Toxoplasma gondii Putative alkyl hydroperoxide reductase/ Thiol specific antioxidant/ Mal allergen (TGGT1_217890)

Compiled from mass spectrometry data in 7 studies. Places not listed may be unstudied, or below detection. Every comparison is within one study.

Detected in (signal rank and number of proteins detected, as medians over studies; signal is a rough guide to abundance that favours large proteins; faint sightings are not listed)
- cultured cells | no. 58 of 2600 (1 study)
- tachyzoites | no. 87 of 4400 (3 studies, 45 to 87)

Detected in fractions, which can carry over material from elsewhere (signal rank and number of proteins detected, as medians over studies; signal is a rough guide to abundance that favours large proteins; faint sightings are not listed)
- tachyzoites, secreted proteins | no. 41 of 610 (1 study)
- tachyzoites, vesicle-depleted supernatant | no. 49 of 510 (1 study)

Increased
- Toxoplasma gondii infection vs uninfected — cultured human cells — quantified only in infected (n=6)
- iron depletion (deferoxamine) vs control — Toxoplasma gondii GT1 tachyzoites purified from infected human foreskin fibroblast cultures — 1.7-fold (n=3)

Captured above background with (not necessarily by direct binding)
- TgTEP-TurboID vs wild type, 30 min biotin — streptavidin pull-downs of biotinylated proteins from Toxoplasma gondii RH tachyzoites — quantified only in TgTEP-TurboID 30 min (n=3)